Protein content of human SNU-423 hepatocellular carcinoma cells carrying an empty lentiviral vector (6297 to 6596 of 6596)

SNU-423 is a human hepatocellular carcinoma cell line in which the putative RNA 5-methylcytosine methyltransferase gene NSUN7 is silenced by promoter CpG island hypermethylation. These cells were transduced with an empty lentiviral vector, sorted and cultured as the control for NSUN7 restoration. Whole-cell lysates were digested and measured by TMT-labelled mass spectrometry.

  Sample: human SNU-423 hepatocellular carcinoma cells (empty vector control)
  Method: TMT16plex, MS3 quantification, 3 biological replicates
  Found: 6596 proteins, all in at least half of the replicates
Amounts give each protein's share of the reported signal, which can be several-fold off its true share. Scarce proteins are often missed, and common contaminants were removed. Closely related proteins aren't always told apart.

6297. EVL – Ena/VASP-like protein [2.1 ppm]
6298. LRRC8C – Volume-regulated anion channel subunit LRRC8C [2.1 ppm]
6299. TRMT10A – tRNA methyltransferase 10 homolog A [2.1 ppm]
6300. NRIP1 – Nuclear receptor-interacting protein 1 [2.1 ppm]
6301. UBOX5 – RING finger protein 37 [2.1 ppm]
6302. TSC22D1 – TSC22 domain family protein 1 [2.1 ppm]
6303. PSRC1 – Proline/serine-rich coiled-coil protein 1 [2.1 ppm]
6304. DUSP9 – Dual specificity protein phosphatase 9 [2.1 ppm]
6305. PCBP4 – Poly(rC)-binding protein 4 [2.1 ppm]
6306. PHF8 – Histone lysine demethylase PHF8 [2.1 ppm]
6307. GALNT3 – Polypeptide N-acetylgalactosaminyltransferase 3 [2.1 ppm]
6308. RNPC3 – RNA-binding region-containing protein 3 [2.1 ppm]
6309. SHKBP1 – SH3KBP1-binding protein 1 [2 ppm]
6310. RLIM – E3 ubiquitin-protein ligase RLIM [2 ppm]
6311. MAST3 – Microtubule-associated serine/threonine-protein kinase 3 [2 ppm]
6312. ZHX1 – Zinc fingers and homeoboxes protein 1 [2 ppm]
6313. TMEM184A – Transmembrane protein 184A [2 ppm]
6314. PPP3CC – Serine/threonine-protein phosphatase 2B catalytic subunit gamma isoform [2 ppm]
6315. ITPKB – Inositol-trisphosphate 3-kinase B [2 ppm]
6316. FAM89B – Leucine repeat adapter protein 25 [2 ppm]
6317. CLK2 – Dual specificity protein kinase CLK2 [2 ppm]
6318. TBC1D22B – TBC1 domain family member 22B [2 ppm]
6319. SUV39H1 – Histone-lysine N-methyltransferase SUV39H1 [2 ppm]
6320. CTNNBIP1 – Beta-catenin-interacting protein 1 [2 ppm]
6321. RLF – Zinc finger protein Rlf [2 ppm]
6322. NFATC1 – Nuclear factor of activated T-cells, cytoplasmic 1 [2 ppm]
6323. GSTCD – Glutathione S-transferase C-terminal domain-containing protein [2 ppm]
6324. AP4M1 – AP-4 complex subunit mu-1 [2 ppm]
6325. ATP2A3 – Sarcoplasmic/endoplasmic reticulum calcium ATPase 3 [2 ppm, seen in 2 of 3]
6326. CHTF8 – Chromosome transmission fidelity protein 8 homolog [2 ppm]
6327. FAM193A – Protein FAM193A [1.9 ppm]
6328. NOL4L – Nucleolar protein 4-like [1.9 ppm]
6329. XRCC3 – DNA repair protein XRCC3 [1.9 ppm]
6330. B3GALNT1 – UDP-GalNAc:beta-1,3-N-acetylgalactosaminyltransferase 1 [1.9 ppm]
6331. TBC1D25 – TBC1 domain family member 25 [1.9 ppm]
6332. FBXL6 – F-box/LRR-repeat protein 6 [1.9 ppm]
6333. PIK3C2B – Phosphatidylinositol 4-phosphate 3-kinase C2 domain-containing subunit beta [1.9 ppm]
6334. UBE2Q2 – Ubiquitin-conjugating enzyme E2 Q2 [1.9 ppm]
6335. PRKAG2 – 5'-AMP-activated protein kinase subunit gamma-2 [1.9 ppm]
6336. LZTR1 – Leucine-zipper-like transcriptional regulator 1 [1.9 ppm]
6337. ATF1 – Cyclic AMP-dependent transcription factor ATF-1 [1.9 ppm]
6338. DENND1A – DENN domain-containing protein 1A [1.9 ppm]
6339. UBN2 – Ubinuclein-2 [1.9 ppm]
6340. SERPINI1 – Neuroserpin [1.8 ppm]
6341. DDHD2 – Triacylglycerol hydrolase DDHD2 [1.8 ppm]
6342. SAV1 – Protein salvador homolog 1 [1.8 ppm]
6343. CCDC174 – Coiled-coil domain-containing protein 174 [1.8 ppm]
6344. AK5 – Adenylate kinase isoenzyme 5 [1.8 ppm]
6345. CAMKK2 – Calcium/calmodulin-dependent protein kinase kinase 2 [1.8 ppm]
6346. NOMO3 – BOS complex subunit NOMO3 [1.8 ppm]
6347. ITPKC – Inositol-trisphosphate 3-kinase C [1.8 ppm]
6348. CNOT6L – CCR4-NOT transcription complex subunit 6-like [1.8 ppm]
6349. NOTCH1 – Neurogenic locus notch homolog protein 1 [1.8 ppm]
6350. DLG4 – Disks large homolog 4 [1.8 ppm]
6351. SIN3B – Paired amphipathic helix protein Sin3b [1.8 ppm]
6352. SHROOM1 – Protein Shroom1 [1.8 ppm]
6353. SLC39A1 – Zinc transporter ZIP1 [1.8 ppm]
6354. NRXN3 – Neurexin-3-beta [1.8 ppm]
6355. RAPGEF1 – Rap guanine nucleotide exchange factor 1 [1.8 ppm]
6356. C1orf174 – UPF0688 protein C1orf174 [1.8 ppm]
6357. CHD6 – Chromodomain-helicase-DNA-binding protein 6 [1.8 ppm]
6358. ARHGEF35 – Rho guanine nucleotide exchange factor 35 [1.7 ppm]
6359. TBC1D8B – TBC1 domain family member 8B [1.7 ppm]
6360. PRR12 – Proline-rich protein 12 [1.7 ppm]
6361. MPP2 – MAGUK p55 subfamily member 2 [1.7 ppm]
6362. TBC1D2B – TBC1 domain family member 2B [1.7 ppm]
6363. WWC2 – Protein WWC2 [1.7 ppm]
6364. SLC27A3 – Long-chain fatty acid transport protein 3 [1.7 ppm]
6365. SHROOM3 – Protein Shroom3 [1.7 ppm]
6366. CTBS – Di-N-acetylchitobiase [1.7 ppm]
6367. GLTPD2 – Glycolipid transfer protein domain-containing protein 2 [1.7 ppm]
6368. PCGF2 – Polycomb group RING finger protein 2 [1.7 ppm]
6369. ZNF131 – Zinc finger protein 131 [1.7 ppm]
6370. BRWD3 – Bromodomain and WD repeat-containing protein 3 [1.7 ppm]
6371. PRTFDC1 – Phosphoribosyltransferase domain-containing protein 1 [1.7 ppm]
6372. GRAMD1A – Protein Aster-A [1.7 ppm]
6373. SOX4 – Transcription factor SOX-4 [1.7 ppm]
6374. DGAT1 – Diacylglycerol O-acyltransferase 1 [1.7 ppm]
6375. ELP5 – Elongator complex protein 5 [1.6 ppm]
6376. BAG1 – BAG family molecular chaperone regulator 1 [1.6 ppm]
6377. ARL8A – ADP-ribosylation factor-like protein 8A [1.6 ppm]
6378. POMGNT2 – Protein O-linked-mannose beta-1,4-N-acetylglucosaminyltransferase 2 [1.6 ppm]
6379. HNRNPCL1 – Heterogeneous nuclear ribonucleoprotein C-like 1 [1.6 ppm]
6380. SLIT2 – Slit homolog 2 protein [1.6 ppm]
6381. SCD5 – Stearoyl-CoA desaturase 5 [1.6 ppm]
6382. CCNL2 – Cyclin-L2 [1.6 ppm]
6383. NACA4P – Putative nascent polypeptide-associated complex subunit alpha-like protein [1.6 ppm]
6384. CSNK1E – Casein kinase I isoform epsilon [1.6 ppm]
6385. SULT1A4 – Sulfotransferase 1A4 [1.6 ppm]
6386. SH2B1 – SH2B adapter protein 1 [1.6 ppm]
6387. APLF – Aprataxin and PNK-like factor [1.6 ppm]
6388. NDOR1 – NADPH-dependent diflavin oxidoreductase 1 [1.6 ppm]
6389. KHNYN – Protein KHNYN [1.6 ppm]
6390. KPNA5 – Importin subunit alpha-6 [1.6 ppm]
6391. DCUN1D3 – DCN1-like protein 3 [1.6 ppm]
6392. CDAN1 – Codanin-1 [1.5 ppm]
6393. ZNF32 – Zinc finger protein 32 [1.5 ppm]
6394. POLR2M – DNA-directed RNA polymerase II subunit GRINL1A [1.5 ppm]
6395. MBD4 – Methyl-CpG-binding domain protein 4 [1.5 ppm]
6396. NTS – Neurotensin/neuromedin N [1.5 ppm]
6397. MMP15 – Matrix metalloproteinase-15 [1.5 ppm]
6398. CNNM4 – Metal transporter CNNM4 [1.5 ppm]
6399. FAM76B – Protein FAM76B [1.5 ppm]
6400. WASH6P – WAS protein family homolog 6 [1.5 ppm]
6401. NLRP10 – NACHT, LRR and PYD domains-containing protein 10 [1.5 ppm]
6402. ZZZ3 – ZZ-type zinc finger-containing protein 3 [1.4 ppm]
6403. TCF12 – Transcription factor 12 [1.4 ppm]
6404. ZNF512 – Zinc finger protein 512 [1.4 ppm]
6405. BORCS7 – BLOC-1-related complex subunit 7 [1.4 ppm]
6406. ESPL1 – Separin [1.4 ppm]
6407. SIGIRR – Single Ig IL-1-related receptor [1.4 ppm]
6408. ZNF397 – Zinc finger protein 397 [1.4 ppm, seen in 2 of 3]
6409. MYH11 – Myosin-11 [1.4 ppm]
6410. PLEKHA3 – Pleckstrin homology domain-containing family A member 3 [1.4 ppm]
6411. TARBP1 – tRNA (guanosine(18)-2'-O)-methyltransferase TARBP1 [1.4 ppm]
6412. DGKZ – Diacylglycerol kinase zeta [1.4 ppm]
6413. SPTLC3 – Serine palmitoyltransferase 3 [1.4 ppm]
6414. PLXNA3 – Plexin-A3 [1.4 ppm]
6415. COL12A1 – Collagen alpha-1(XII) chain [1.4 ppm]
6416. RECQL4 – ATP-dependent DNA helicase Q4 [1.4 ppm]
6417. SHPRH – E3 ubiquitin-protein ligase SHPRH [1.4 ppm]
6418. PPT2 – Lysosomal thioesterase PPT2 [1.4 ppm]
6419. BCORL1 – BCL-6 corepressor-like protein 1 [1.4 ppm]
6420. PRKAR2B – cAMP-dependent protein kinase type II-beta regulatory subunit [1.3 ppm]
6421. TENM2 – Teneurin-2 [1.3 ppm]
6422. AP5S1 – AP-5 complex subunit sigma-1 [1.3 ppm]
6423. ZNF12 – Zinc finger protein 12 [1.3 ppm]
6424. THBS2 – Thrombospondin-2 [1.3 ppm]
6425. ARHGEF17 – Rho guanine nucleotide exchange factor 17 [1.3 ppm]
6426. TMEM41A – Transmembrane protein 41A [1.3 ppm]
6427. ZFYVE26 – Zinc finger FYVE domain-containing protein 26 [1.3 ppm]
6428. GALNT4 – Polypeptide N-acetylgalactosaminyltransferase 4 [1.3 ppm]
6429. CCNT2 – Cyclin-T2 [1.3 ppm]
6430. LNX1 – E3 ubiquitin-protein ligase LNX [1.3 ppm]
6431. CLSPN – Claspin [1.3 ppm]
6432. NR2F6 – Nuclear receptor subfamily 2 group F member 6 [1.3 ppm]
6433. APOBEC3F – DNA dC->dU-editing enzyme APOBEC-3F [1.3 ppm]
6434. ZNF76 – Zinc finger protein 76 [1.3 ppm]
6435. PLXND1 – Plexin-D1 [1.3 ppm]
6436. EVI5L – EVI5-like protein [1.3 ppm]
6437. CEP85 – Centrosomal protein of 85 kDa [1.3 ppm]
6438. NCBP2AS2 – Protein NCBP2AS2 [1.3 ppm]
6439. ORM2 – Alpha-1-acid glycoprotein 2 [1.3 ppm]
6440. PIAS3 – E3 SUMO-protein ligase PIAS3 [1.3 ppm]
6441. PNPLA4 – Patatin-like phospholipase domain-containing protein 4 [1.2 ppm]
6442. SEC31B – Protein transport protein Sec31B [1.2 ppm]
6443. GDF15 – Growth/differentiation factor 15 [1.2 ppm]
6444. SALL2 – Sal-like protein 2 [1.2 ppm]
6445. CHN2 – Beta-chimaerin [1.2 ppm]
6446. SH3PXD2A – SH3 and PX domain-containing protein 2A [1.2 ppm]
6447. ARHGAP11A – Rho GTPase-activating protein 11A [1.2 ppm]
6448. DNA2 – DNA replication ATP-dependent helicase/nuclease DNA2 [1.2 ppm]
6449. LDHB – L-lactate dehydrogenase B chain [1.2 ppm]
6450. POTEF – POTE ankyrin domain family member F [1.2 ppm, seen in 2 of 3]
6451. ANGPTL8 – Angiopoietin-like protein 8 [1.2 ppm]
6452. ZBTB24 – Zinc finger and BTB domain-containing protein 24 [1.2 ppm]
6453. CROCC – Rootletin [1.2 ppm]
6454. CPNE7 – Copine-7 [1.2 ppm]
6455. ACTB – Actin, cytoplasmic 1 [1.2 ppm]
6456. EPHX2 – Bifunctional epoxide hydrolase 2 [1.2 ppm]
6457. TGFB1 – Transforming growth factor beta-1 proprotein [1.2 ppm]
6458. FAM210B – Protein FAM210B, mitochondrial [1.1 ppm]
6459. ZBTB1 – Zinc finger and BTB domain-containing protein 1 [1.1 ppm]
6460. BCOR – BCL-6 corepressor [1.1 ppm]
6461. UPP1 – Uridine phosphorylase 1 [1.1 ppm]
6462. MTFMT – Methionyl-tRNA formyltransferase, mitochondrial [1.1 ppm]
6463. UCK1 – Uridine-cytidine kinase 1 [1.1 ppm]
6464. COL2A1 – Collagen alpha-1(II) chain [1.1 ppm]
6465. KBTBD2 – Kelch repeat and BTB domain-containing protein 2 [1.1 ppm]
6466. COCH – Cochlin [1.1 ppm]
6467. MT-ND1 – NADH-ubiquinone oxidoreductase chain 1 [1.1 ppm]
6468. SIX5 – Homeobox protein SIX5 [1.1 ppm]
6469. FAM171A2 – Protein FAM171A2 [1.1 ppm]
6470. WWP1 – NEDD4-like E3 ubiquitin-protein ligase WWP1 [1.1 ppm]
6471. FBXL15 – F-box/LRR-repeat protein 15 [1 ppm]
6472. DMXL1 – DmX-like protein 1 [1 ppm]
6473. FZD6 – Frizzled-6 [1 ppm]
6474. UBN1 – Ubinuclein-1 [1 ppm]
6475. CIR1 – Corepressor interacting with RBPJ 1 [1 ppm]
6476. DENND2A – DENN domain-containing protein 2A [1 ppm]
6477. MEIS2 – Homeobox protein Meis2 [1 ppm]
6478. ZNF646 – Zinc finger protein 646 [1 ppm]
6479. SNAPC4 – snRNA-activating protein complex subunit 4 [1 ppm]
6480. EFHD1 – EF-hand domain-containing protein D1 [0.98 ppm]
6481. PDGFRB – Platelet-derived growth factor receptor beta [0.94 ppm]
6482. ATP9B – Probable phospholipid-transporting ATPase IIB [0.93 ppm]
6483. FAM241B – Protein FAM241B [0.93 ppm]
6484. CYTH3 – Cytohesin-3 [0.93 ppm]
6485. CYTH2 – Cytohesin-2 [0.93 ppm]
6486. PAK6 – Serine/threonine-protein kinase PAK 6 [0.93 ppm]
6487. SLC6A11 – Sodium- and chloride-dependent GABA transporter 3 [0.93 ppm]
6488. RPL36AL – Ribosomal protein eL42-like [0.92 ppm]
6489. ACTG1 – Actin, cytoplasmic 2 [0.9 ppm]
6490. HDAC4 – Histone deacetylase 4 [0.89 ppm]
6491. KDM3A – Lysine-specific demethylase 3A [0.87 ppm]
6492. GON4L – GON-4-like protein [0.87 ppm]
6493. GPR143 – G-protein coupled receptor 143 [0.86 ppm]
6494. CASKIN2 – Caskin-2 [0.85 ppm]
6495. SPIRE1 – Protein spire homolog 1 [0.84 ppm]
6496. ZNF136 – Zinc finger protein 136 [0.83 ppm]
6497. SLC22A9 – Organic anion transporter 7 [0.83 ppm]
6498. ZNF808 – Zinc finger protein 808 [0.82 ppm]
6499. RNF169 – E3 ubiquitin-protein ligase RNF169 [0.81 ppm]
6500. ABLIM2 – Actin-binding LIM protein 2 [0.81 ppm]
6501. DVL1 – Segment polarity protein dishevelled homolog DVL-1 [0.8 ppm]
6502. DVL1P1 – Putative segment polarity protein dishevelled homolog DVL1P1 [0.8 ppm]
6503. BRAF – Serine/threonine-protein kinase B-raf [0.79 ppm]
6504. OGDHL – 2-oxoglutarate dehydrogenase-like, mitochondrial [0.79 ppm]
6505. LTBP1 – Latent-transforming growth factor beta-binding protein 1 [0.78 ppm]
6506. WASHC2C – WASH complex subunit 2C [0.77 ppm]
6507. HFE – Hereditary hemochromatosis protein [0.77 ppm]
6508. SLC16A10 – Monocarboxylate transporter 10 [0.76 ppm]
6509. PBX1 – Pre-B-cell leukemia transcription factor 1 [0.76 ppm]
6510. DOCK11 – Dedicator of cytokinesis protein 11 [0.76 ppm]
6511. ZNF184 – Zinc finger protein 184 [0.76 ppm]
6512. BTBD2 – BTB/POZ domain-containing protein 2 [0.75 ppm]
6513. RBMXL3 – RNA-binding motif protein, X-linked-like-3 [0.75 ppm]
6514. ESPN – Espin [0.74 ppm]
6515. NUS1 – Dehydrodolichyl diphosphate synthase complex subunit NUS1 [0.74 ppm]
6516. UGT2A3 – UDP-glucuronosyltransferase 2A3 [0.73 ppm]
6517. CEP68 – Centrosomal protein of 68 kDa [0.72 ppm]
6518. LRP8 – Low-density lipoprotein receptor-related protein 8 [0.71 ppm]
6519. APC – Adenomatous polyposis coli protein [0.71 ppm]
6520. NCKAP5L – Nck-associated protein 5-like [0.7 ppm]
6521. DSC2 – Desmocollin-2 [0.7 ppm]
6522. ABCA1 – Phospholipid-transporting ATPase ABCA1 [0.7 ppm]
6523. ELF4 – ETS-related transcription factor Elf-4 [0.69 ppm]
6524. TOR2A – Torsin-2A [0.69 ppm]
6525. SALL3 – Sal-like protein 3 [0.69 ppm]
6526. KMT2C – Histone-lysine N-methyltransferase 2C [0.66 ppm]
6527. ZNF71 – Endothelial zinc finger protein induced by tumor necrosis factor alpha [0.64 ppm]
6528. MARVELD2 – MARVEL domain-containing protein 2 [0.64 ppm]
6529. NUDT4 – Diphosphoinositol polyphosphate phosphohydrolase 2 [0.61 ppm]
6530. MX1 – Interferon-induced GTP-binding protein Mx1 [0.61 ppm]
6531. MX2 – Interferon-induced GTP-binding protein Mx2 [0.61 ppm]
6532. RBPMS2 – RNA-binding protein with multiple splicing 2 [0.59 ppm]
6533. RAC3 – Ras-related C3 botulinum toxin substrate 3 [0.57 ppm]
6534. TMEM51 – Transmembrane protein 51 [0.57 ppm]
6535. CTAGE1 – cTAGE family member 2 [0.55 ppm]
6536. LARGE2 – Xylosyl- and glucuronyltransferase LARGE2 [0.54 ppm]
6537. LMBRD1 – Lysosomal cobalamin transport escort protein LMBD1 [0.54 ppm]
6538. CDK8 – Cyclin-dependent kinase 8 [0.54 ppm]
6539. RBSN – Rabenosyn-5 [0.53 ppm]
6540. DDX60L – Probable ATP-dependent RNA helicase DDX60-like [0.52 ppm]
6541. BRPF1 – Peregrin [0.52 ppm]
6542. ZFP82 – Zinc finger protein 82 homolog [0.52 ppm]
6543. ZFP30 – Zinc finger protein 30 homolog [0.52 ppm]
6544. DIP2A – Disco-interacting protein 2 homolog A [0.51 ppm]
6545. CCDC92 – Coiled-coil domain-containing protein 92 [0.51 ppm]
6546. PRKD1 – Serine/threonine-protein kinase D1 [0.48 ppm]
6547. TEAD3 – Transcriptional enhancer factor TEF-5 [0.48 ppm]
6548. SRSF8 – Serine/arginine-rich splicing factor 8 [0.47 ppm]
6549. MROH1 – Maestro heat-like repeat-containing protein family member 1 [0.47 ppm]
6550. PTPRM – Receptor-type tyrosine-protein phosphatase mu [0.47 ppm]
6551. YBX2 – Y-box-binding protein 2 [0.46 ppm]
6552. P3H3 – Prolyl 3-hydroxylase 3 [0.46 ppm]
6553. BCL7B – B-cell CLL/lymphoma 7 protein family member B [0.46 ppm]
6554. NEK2 – Serine/threonine-protein kinase Nek2 [0.46 ppm]
6555. UQCC4 – Ubiquinol-cytochrome c reductase complex assembly factor 4 [0.45 ppm]
6556. RAPGEF2 – Rap guanine nucleotide exchange factor 2 [0.45 ppm]
6557. GLMP – Glycosylated lysosomal membrane protein [0.44 ppm]
6558. GAB1 – GRB2-associated-binding protein 1 [0.41 ppm]
6559. FIZ1 – Flt3-interacting zinc finger protein 1 [0.41 ppm]
6560. LIMCH1 – LIM and calponin homology domains-containing protein 1 [0.4 ppm]
6561. ZNF805 – Zinc finger protein 805 [0.4 ppm]
6562. ZNF264 – Zinc finger protein 264 [0.4 ppm]
6563. PPP1R12B – Protein phosphatase 1 regulatory subunit 12B [0.4 ppm]
6564. CHPT1 – Cholinephosphotransferase 1 [0.4 ppm, seen in 2 of 3]
6565. NUDT4B – Diphosphoinositol polyphosphate phosphohydrolase NUDT4B [0.39 ppm]
6566. MIB2 – E3 ubiquitin-protein ligase MIB2 [0.39 ppm]
6567. FZD7 – Frizzled-7 [0.38 ppm]
6568. MAP1A – Microtubule-associated protein 1A [0.38 ppm]
6569. HERPUD1 – Homocysteine-responsive endoplasmic reticulum-resident ubiquitin-like domain member 1 protein [0.38 ppm]
6570. ZBTB41 – Zinc finger and BTB domain-containing protein 41 [0.37 ppm]
6571. MAGED4 – Melanoma-associated antigen D4 [0.37 ppm]
6572. ZNF503 – Zinc finger protein 503 [0.36 ppm]
6573. KDM5B – Lysine-specific demethylase 5B [0.35 ppm]
6574. SFN – 14-3-3 protein sigma [0.34 ppm]
6575. PARD3B – Partitioning defective 3 homolog B [0.33 ppm]
6576. KIF5C – Kinesin heavy chain isoform 5C [0.32 ppm]
6577. ZNRF1 – E3 ubiquitin-protein ligase ZNRF1 [0.32 ppm]
6578. FYN – Tyrosine-protein kinase Fyn [0.31 ppm]
6579. KMT2E – Inactive histone-lysine N-methyltransferase 2E [0.3 ppm]
6580. PSEN2 – Presenilin-2 [0.29 ppm]
6581. SLC25A18 – Mitochondrial glutamate carrier 2 [0.26 ppm]
6582. ZNF562 – Zinc finger protein 562 [0.25 ppm]
6583. ZFP37 – Zinc finger protein 37 homolog [0.22 ppm]
6584. ARRB1 – Beta-arrestin-1 [0.19 ppm]
6585. KAT2B – Histone acetyltransferase KAT2B [0.18 ppm]
6586. ZNF420 – Zinc finger protein 420 [0.17 ppm]
6587. TNS1 – Tensin-1 [0.15 ppm]
6588. SOX6 – Transcription factor SOX-6 [0.14 ppm]
6589. ZNF160 – Zinc finger protein 160 [0.13 ppm]
6590. ZNF391 – Zinc finger protein 391 [0.12 ppm]
6591. ZNF33B – Zinc finger protein 33B [0.11 ppm]
6592. ZNF33A – Zinc finger protein 33A [0.11 ppm]
6593. N4BP2L1 – NEDD4-binding protein 2-like 1 [0.057 ppm]
6594. TFEB – Transcription factor EB [0.05 ppm]
6595. NR2F1 – COUP transcription factor 1 [0.05 ppm]
6596. TNRC6C – Trinucleotide repeat-containing gene 6C protein [0.043 ppm]